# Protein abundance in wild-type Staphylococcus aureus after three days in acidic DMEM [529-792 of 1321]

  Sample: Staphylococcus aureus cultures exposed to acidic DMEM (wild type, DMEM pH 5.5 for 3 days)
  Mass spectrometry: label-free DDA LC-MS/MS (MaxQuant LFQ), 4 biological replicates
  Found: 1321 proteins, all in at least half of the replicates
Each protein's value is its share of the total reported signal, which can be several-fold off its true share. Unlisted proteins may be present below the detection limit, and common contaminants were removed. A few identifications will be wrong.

| Gene name | Description | Share (%) |
| --- | --- | --- |
| SAOUHSC_00688 | Cytokinin riboside 5-monophosphate phosphoribohydrolase | 0.026 |
| SAOUHSC_02417 | Iron-sulfur cluster carrier protein | 0.026 |
| cpfC | Coproporphyrin III ferrochelatase | 0.026 |
| mfd | Transcription-repair-coupling factor | 0.026 |
| SAOUHSC_00015 | Cyclic-di-AMP phosphodiesterase | 0.026 |
| SAOUHSC_01907 | Aldo_ket_red domain-containing protein | 0.026 |
| SAOUHSC_01982 | Ribosomal large subunit pseudouridine synthase, RluD subfamily, putative | 0.025 |
| mnmE | tRNA modification GTPase MnmE | 0.025 |
| birA | Bifunctional ligase/repressor BirA | 0.025 |
| SAOUHSC_00756 | Glycerate kinase | 0.025 |
| SAOUHSC_01766 | Folylpolyglutamate synthase/dihydrofolate synthase, putative | 0.025 |
| SAOUHSC_01399 | Uncharacterized hydrolase SAOUHSC_01399 | 0.025 |
| ftsY | Signal recognition particle receptor FtsY | 0.025 |
| pgcA | Phosphoglucomutase | 0.025 |
| mnhE1 | Na(+)/H(+) antiporter subunit E1 | 0.025 |
| SAOUHSC_00215 | PTS system component, putative | 0.025 |
| SAOUHSC_00909 | Cof-type HAD-IIB family hydrolase | 0.025 |
| tarL | Teichoic acid ribitol-phosphate polymerase TarL | 0.025 |
| SAOUHSC_00357 | HTH cro/C1-type domain-containing protein | 0.025 |
| SAOUHSC_02525 | Efflux RND transporter permease subunit | 0.025 |
| SAOUHSC_00074 | Periplasmic binding protein, putative | 0.025 |
| SAOUHSC_00690 | Uncharacterized protein | 0.024 |
| SAOUHSC_02554 | Fe/B12 periplasmic-binding domain-containing protein | 0.024 |
| rpsU | Small ribosomal subunit protein bS21 | 0.024 |
| SAOUHSC_01732 | Iron-sulfur cluster regulator IscR | 0.023 |
| SAOUHSC_00309 | 3Beta_HSD domain-containing protein | 0.023 |
| SAOUHSC_01323 | Cof-type HAD-IIB family hydrolase | 0.023 |
| SAOUHSC_01475 | N-acetyl-alpha-D-glucosaminyl L-malate synthase BshA | 0.023 |
| SAOUHSC_00603 | Aldo_ket_red domain-containing protein | 0.023 |
| SAOUHSC_02268 | Sucrose-6-phosphate hydrolase | 0.023 |
| SAOUHSC_01187 | Non-specific serine/threonine protein kinase | 0.023 |
| SAOUHSC_02979 | N-acetylmuramoyl-L-alanine amidase domain-containing protein SAOUHSC_02979 | 0.022 |
| SAOUHSC_01860 | Thioredoxin domain-containing protein | 0.022 |
| SAOUHSC_01816 | Uncharacterized peptidase SAOUHSC_01816 | 0.022 |
| SAOUHSC_00924 | ABC transmembrane type-1 domain-containing protein | 0.022 |
| SAOUHSC_00196 | 6-phosphogluconate dehydrogenase, decarboxylating | 0.022 |
| SAOUHSC_01606 | Peptidase T, putative | 0.022 |
| SAOUHSC_01282 | Glutathione peroxidase | 0.022 |
| mutS | DNA mismatch repair protein MutS | 0.022 |
| SAOUHSC_02579 | FAD_binding_3 domain-containing protein | 0.022 |
| SAOUHSC_02584 | Inositol monophosphatase family protein | 0.021 |
| SAOUHSC_02760 | Glutamate synthase alpha subunit, putative | 0.021 |
| SAOUHSC_01477 | Zinc metallopeptidase | 0.021 |
| SAOUHSC_02859 | 3-hydroxy-3-methylglutaryl coenzyme A reductase | 0.021 |
| SAOUHSC_01979 | HTH cro/C1-type domain-containing protein | 0.021 |
| alr1 | Alanine racemase 1 | 0.021 |
| rsfS | Ribosomal silencing factor RsfS | 0.021 |
| gmk | Guanylate kinase | 0.021 |
| SAOUHSC_01346 | Glycine betaine transporter, putative | 0.02 |
| fmtA | Teichoic acid D-alanine hydrolase | 0.02 |
| SAOUHSC_03049 | ParB domain-containing protein | 0.02 |
| hslO | 33 kDa chaperonin | 0.02 |
| SAOUHSC_00539 | dNK domain-containing protein | 0.02 |
| fni | Isopentenyl-diphosphate delta-isomerase | 0.02 |
| SAOUHSC_01362 | Tautomerase | 0.02 |
| SAOUHSC_02301 | SigmaB regulation protein RsbU, putative | 0.02 |
| udk | Uridine kinase | 0.02 |
| yqeK | Bis(5'-nucleosyl)-tetraphosphatase, symmetrical | 0.02 |
| SAOUHSC_02097 | YihY/virulence factor BrkB family protein | 0.02 |
| hchA | Protein/nucleic acid deglycase HchA | 0.019 |
| SAOUHSC_01285 | HTH merR-type domain-containing protein | 0.019 |
| polC | DNA polymerase III PolC-type | 0.019 |
| sasG | Surface protein G | 0.019 |
| SAOUHSC_01859 | UPF0354 protein SAOUHSC_01859 | 0.019 |
| SAOUHSC_01594 | Aldo_ket_red domain-containing protein | 0.019 |
| SAOUHSC_00679 | HTH lysR-type domain-containing protein | 0.019 |
| panC | Pantothenate synthetase | 0.019 |
| SAOUHSC_00359 | Phosphoglycerate mutase family protein | 0.019 |
| SAOUHSC_03034 | Arylamine N-acetyltransferase | 0.019 |
| SAOUHSC_00788 | Gluconeogenesis factor | 0.019 |
| SAOUHSC_00729 | ABC transporter, ATP-binding protein | 0.019 |
| SAOUHSC_01791 | Primosomal protein DnaI | 0.019 |
| SAOUHSC_01358 | AI-2E family transporter | 0.019 |
| panB | 3-methyl-2-oxobutanoate hydroxymethyltransferase | 0.019 |
| groES | Co-chaperonin GroES | 0.019 |
| SAOUHSC_02755 | Uncharacterized protein | 0.019 |
| rbfA | Ribosome-binding factor A | 0.019 |
| SAOUHSC_00523 | MTS domain-containing protein | 0.019 |
| bshC | Putative cysteine ligase BshC | 0.019 |
| SAOUHSC_01782 | Nudix hydrolase domain-containing protein | 0.018 |
| SAOUHSC_01496 | Cytidine monophosphate kinase | 0.018 |
| SAOUHSC_01645 | Thiamine_BP domain-containing protein | 0.018 |
| murE | UDP-N-acetylmuramoyl-L-alanyl-D-glutamate--L-lysine ligase | 0.018 |
| SAOUHSC_02861 | Methylated-DNA--protein-cysteine methyltransferase | 0.018 |
| purM | Phosphoribosylformylglycinamidine cyclo-ligase | 0.018 |
| SAOUHSC_02627 | Abhydrolase_3 domain-containing protein | 0.018 |
| thiI | Probable tRNA sulfurtransferase | 0.018 |
| rpmA | Large ribosomal subunit protein bL27 | 0.018 |
| rpoZ | DNA-directed RNA polymerase subunit omega | 0.018 |
| crtP | 4,4'-diaponeurosporene oxygenase | 0.018 |
| dnaG | DNA primase | 0.018 |
| rplP | Large ribosomal subunit protein uL16 | 0.018 |
| truB | tRNA pseudouridine synthase B | 0.018 |
| SAOUHSC_02390 | Lytic regulatory protein, putative | 0.017 |
| SAOUHSC_01677 | NfeD domain-containing protein | 0.017 |
| SAOUHSC_02409 | Arginase | 0.017 |
| SAOUHSC_02235 | Repressor | 0.017 |
| SAOUHSC_01266 | 2-oxoacid:acceptor oxidoreductase subunit alpha | 0.017 |
| SAOUHSC_01747 | Preprotein translocase, YajC subunit | 0.017 |
| engB | Probable GTP-binding protein EngB | 0.017 |
| SAOUHSC_00579 | Phosphomevalonate kinase | 0.017 |
| xseA | Exodeoxyribonuclease 7 large subunit | 0.017 |
| SAOUHSC_02121 | CamS family sex pheromone protein | 0.017 |
| rqcH | Rqc2 homolog RqcH | 0.017 |
| yidC | Membrane protein insertase YidC | 0.017 |
| rsmG | Ribosomal RNA small subunit methyltransferase G | 0.017 |
| pyrF | Orotidine 5'-phosphate decarboxylase | 0.017 |
| mcsB | Protein-arginine kinase | 0.017 |
| SAOUHSC_00197 | Glutaryl-CoA dehydrogenase | 0.017 |
| rlmN | Probable dual-specificity RNA methyltransferase RlmN | 0.017 |
| SAOUHSC_01744 | Single-stranded-DNA-specific exonuclease RecJ | 0.017 |
| SAOUHSC_00763 | YigZ family protein | 0.017 |
| mntH | Divalent metal cation transporter MntH | 0.016 |
| tmk | Thymidylate kinase | 0.016 |
| SAOUHSC_02724 | Uncharacterized protein | 0.016 |
| SAOUHSC_00554 | SIS domain protein | 0.016 |
| acyP | Acylphosphatase | 0.016 |
| srrB | Sensor protein SrrB | 0.016 |
| radA | DNA repair protein RadA | 0.016 |
| SAOUHSC_02372 | DUF2750 domain-containing protein | 0.016 |
| tarF | Teichoic acid glycerol-phosphate transferase | 0.016 |
| rpiA | Ribose-5-phosphate isomerase A | 0.016 |
| hemE | Uroporphyrinogen decarboxylase | 0.016 |
| coaE | Dephospho-CoA kinase | 0.016 |
| SAOUHSC_02134 | Nitric oxide synthase oxygenase | 0.016 |
| SAOUHSC_01991 | ABC transporter, permease protein, putative | 0.016 |
| tarI' | Ribitol-5-phosphate cytidylyltransferase 2 | 0.016 |
| dagK | Diacylglycerol kinase | 0.016 |
| SAOUHSC_02648 | L-lactate permease | 0.016 |
| SAOUHSC_00617 | Uncharacterized protein | 0.016 |
| tsaD | tRNA N6-adenosine threonylcarbamoyltransferase | 0.016 |
| SAOUHSC_01973 | HD domain-containing protein | 0.016 |
| SAOUHSC_01354 | Sodium:alanine symporter family protein, putative | 0.016 |
| SAOUHSC_00577 | Mevalonate kinase | 0.016 |
| betA | Oxygen-dependent choline dehydrogenase | 0.016 |
| miaB | tRNA-2-methylthio-N(6)-dimethylallyladenosine synthase | 0.016 |
| SAOUHSC_01049 | Spermidine/putrescine ABC transporter, spermidine/putrescine-binding protein, putative | 0.016 |
| whiA | Probable cell division protein WhiA | 0.016 |
| hutU | Urocanate hydratase | 0.016 |
| rpsS | Small ribosomal subunit protein uS19 | 0.016 |
| SAOUHSC_00655 | DhaK domain-containing protein | 0.015 |
| SAOUHSC_01256 | Insulinase family protein | 0.015 |
| pth | Peptidyl-tRNA hydrolase | 0.015 |
| SAOUHSC_01413 | Uncharacterized protein SAOUHSC_01413 | 0.015 |
| lip2 | Lipase 2 | 0.015 |
| SAOUHSC_02585 | Lactose phosphotransferase system repressor | 0.015 |
| SAOUHSC_00945 | Magnesium transporter MgtE | 0.015 |
| SAOUHSC_02654 | Ferredoxin--NADP reductase | 0.015 |
| SAOUHSC_00480 | Nucleotide pyrophosphohydrolase | 0.015 |
| SAOUHSC_01874 | Rhodanese domain-containing protein | 0.015 |
| SAOUHSC_02690 | ZinT domain-containing protein | 0.015 |
| pcrA | ATP-dependent DNA helicase PcrA | 0.015 |
| rpsQ | Small ribosomal subunit protein uS17 | 0.015 |
| qoxC | Probable quinol oxidase subunit 3 | 0.015 |
| SAOUHSC_01680 | Ribosomal RNA small subunit methyltransferase E | 0.015 |
| SAOUHSC_01727 | Aminotran_5 domain-containing protein | 0.015 |
| SAOUHSC_00659 | Uncharacterized protein | 0.015 |
| SAOUHSC_00616 | AB hydrolase-1 domain-containing protein | 0.015 |
| SAOUHSC_02614 | Type-1 mutarotase | 0.015 |
| SAOUHSC_02778 | Uncharacterized oxidoreductase SAOUHSC_02778 | 0.015 |
| SAOUHSC_01255 | Peptidase_M16_C domain-containing protein | 0.015 |
| topB | DNA topoisomerase 3 | 0.014 |
| SAOUHSC_01163 | Pseudouridine synthase | 0.014 |
| nadK | NAD kinase | 0.014 |
| SAOUHSC_01630 | Rhodanese domain-containing protein | 0.014 |
| mraZ | Transcriptional regulator MraZ | 0.014 |
| SAOUHSC_01454 | 53EXOc domain-containing protein | 0.014 |
| SAOUHSC_02791 | Pyrophosphohydrolase, putative | 0.014 |
| SAOUHSC_01237 | Isoprenyl transferase | 0.014 |
| SAOUHSC_00179 | Gfo/Idh/MocA family oxidoreductase | 0.014 |
| SAOUHSC_01061 | Uncharacterized protein | 0.014 |
| SAOUHSC_01055 | Inositol monophosphatase family protein, putative | 0.014 |
| SAOUHSC_02875 | D-lactate dehydrogenase | 0.014 |
| SAOUHSC_01316 | Micrococcal nuclease | 0.014 |
| SAOUHSC_02820 | ABC transporter domain-containing protein | 0.014 |
| SAOUHSC_02751 | Carboxylic ester hydrolase | 0.014 |
| SAOUHSC_00548 | Glycos_transf_1 domain-containing protein | 0.014 |
| SAOUHSC_01673 | PhoH domain-containing protein | 0.014 |
| SAOUHSC_02744 | Amino acid ABC transporter, ATP-binding protein, putative | 0.014 |
| murT | Lipid II isoglutaminyl synthase (glutamine-hydrolyzing) subunit MurT | 0.014 |
| SAOUHSC_01863 | PepSY domain-containing protein | 0.014 |
| SAOUHSC_01114 | Fibrinogen-binding protein | 0.014 |
| SAOUHSC_02790 | DUF3427 domain-containing protein | 0.014 |
| SAOUHSC_01349 | Uncharacterized protein SAOUHSC_01349 | 0.013 |
| SAOUHSC_00513 | Putative TrmH family tRNA/rRNA methyltransferase | 0.013 |
| SAOUHSC_02180 | Phage minor structural protein, N-terminal region domain protein | 0.013 |
| SAOUHSC_00831 | Organic hydroperoxide resistance protein-like | 0.013 |
| SAOUHSC_01050 | DUF4064 domain-containing protein | 0.013 |
| mutL | DNA mismatch repair protein MutL | 0.013 |
| SAOUHSC_01700 | CP-type G domain-containing protein | 0.013 |
| SAOUHSC_01652 | Penicillin-binding protein 3 | 0.013 |
| hemC | Porphobilinogen deaminase | 0.013 |
| SAOUHSC_02827 | N-acetyltransferase domain-containing protein | 0.013 |
| SAOUHSC_01601 | Alpha-amylase | 0.013 |
| SAOUHSC_02396 | Cof-type HAD-IIB family hydrolase | 0.013 |
| SAOUHSC_00946 | RCK C-terminal domain-containing protein | 0.013 |
| oatA | O-acetyltransferase OatA | 0.013 |
| queC | 7-cyano-7-deazaguanine synthase | 0.013 |
| SAOUHSC_00720 | 6-carboxy-5,6,7,8-tetrahydropterin synthase | 0.013 |
| SAOUHSC_02581 | DUF1641 domain-containing protein | 0.013 |
| SAOUHSC_02912 | 3-dmu-9_3-mt domain-containing protein | 0.013 |
| SAOUHSC_01244 | YlxR domain-containing protein | 0.013 |
| SAOUHSC_00638 | HTH dtxR-type domain-containing protein | 0.013 |
| sfnaD | D-ornithine--citrate ligase | 0.013 |
| SAOUHSC_02259 | CN hydrolase domain-containing protein | 0.013 |
| addA | ATP-dependent helicase/nuclease subunit A | 0.013 |
| infA | Translation initiation factor IF-1 | 0.013 |
| SAOUHSC_01253 | FtsK domain-containing protein | 0.013 |
| hrtB | Putative hemin transport system permease protein HrtB | 0.013 |
| SAOUHSC_01239 | Zinc metalloprotease | 0.013 |
| SAOUHSC_02467 | Alpha-acetolactate decarboxylase | 0.013 |
| SAOUHSC_02138 | Pectate_lyase_3 domain-containing protein | 0.013 |
| SAOUHSC_00370 | Uncharacterized protein | 0.012 |
| SAOUHSC_00619 | AB hydrolase-1 domain-containing protein | 0.012 |
| SAOUHSC_01153 | Pyridoxal phosphate homeostasis protein | 0.012 |
| smpB | SsrA-binding protein | 0.012 |
| sepF | Cell division protein SepF | 0.012 |
| sbi | Immunoglobulin-binding protein Sbi | 0.012 |
| kdpB | Potassium-transporting ATPase ATP-binding subunit | 0.012 |
| SAOUHSC_02747 | DUF1801 domain-containing protein | 0.012 |
| SAOUHSC_00893 | FMN oxidoreductase, putative | 0.012 |
| SAOUHSC_00794 | Glycolytic operon regulator | 0.012 |
| rpoY | DNA-directed RNA polymerase subunit epsilon | 0.012 |
| prfB | Peptide chain release factor 2 | 0.012 |
| SAOUHSC_02370 | N-acetyltransferase domain-containing protein | 0.012 |
| SAOUHSC_02583 | Transcriptional regulator, putative | 0.012 |
| kdpD | Sensor histidine kinase KdpD | 0.012 |
| SAOUHSC_02962 | Tributyrin esterase, putative | 0.012 |
| rimP | Ribosome maturation factor RimP | 0.012 |
| SAOUHSC_02596 | Uncharacterized protein | 0.012 |
| SAOUHSC_01593 | NUDIX domain protein | 0.012 |
| SAOUHSC_00550 | Bacillithiol biosynthesis deacetylase BshB2 | 0.012 |
| SAOUHSC_01895 | LYZ2 domain-containing protein | 0.012 |
| SAOUHSC_01966 | Multidrug ABC transporter ATP-binding protein | 0.012 |
| SAOUHSC_02220 | Phi ETA orf 18-like protein | 0.012 |
| SAOUHSC_01145 | Penicillin-binding protein 1 | 0.011 |
| menD | 2-succinyl-5-enolpyruvyl-6-hydroxy-3-cyclohexene-1-carboxylate synthase | 0.011 |
| SAOUHSC_00710 | N-acetylglucosamine-6-phosphate deacetylase | 0.011 |
| SAOUHSC_00607 | Cytosolic protein | 0.011 |
| rot | HTH-type transcriptional regulator rot | 0.011 |
| SAOUHSC_01267 | 2-oxoacid:ferredoxin oxidoreductase subunit beta | 0.011 |
| rnc | Ribonuclease 3 | 0.011 |
| SAOUHSC_01480 | TPR_REGION domain-containing protein | 0.011 |
| kdpE | Transcriptional regulatory protein KdpE | 0.011 |
| SAOUHSC_02406 | YbbR-like domain-containing protein | 0.011 |
| SAOUHSC_01348 | 4HBT domain-containing protein | 0.011 |
| SAOUHSC_01436 | Bacilliredoxin SAOUHSC_01436 | 0.011 |
| SAOUHSC_00489 | Dihydropteroate synthase | 0.011 |
| SAOUHSC_02445 | Zinc-type alcohol dehydrogenase-like protein | 0.011 |
| SAOUHSC_01833 | D-3-phosphoglycerate dehydrogenase | 0.011 |
| ebh | Extracellular matrix-binding protein ebh | 0.011 |
| SAOUHSC_01365 | Uncharacterized protein | 0.011 |
| SAOUHSC_01729 | Uncharacterized protein | 0.011 |
| SAOUHSC_02828 | VOC domain-containing protein | 0.011 |
| SAOUHSC_01184 | 16S rRNA m5C967 methyltransferase | 0.011 |
| SAOUHSC_02267 | Fructokinase, putative | 0.011 |
| pyrE | Orotate phosphoribosyltransferase | 0.011 |
| tdk | Thymidine kinase | 0.011 |
| SAOUHSC_02980 | Isochorismatase domain-containing protein | 0.011 |
| SAOUHSC_02978 | Phage infection protein, putative | 0.011 |
| SAOUHSC_00508 | TRAM domain-containing protein | 0.011 |
| ltaS | Lipoteichoic acid synthase | 0.011 |
| SAOUHSC_00727 | AHS2 domain-containing protein | 0.011 |
| rsmA | Ribosomal RNA small subunit methyltransferase A | 0.011 |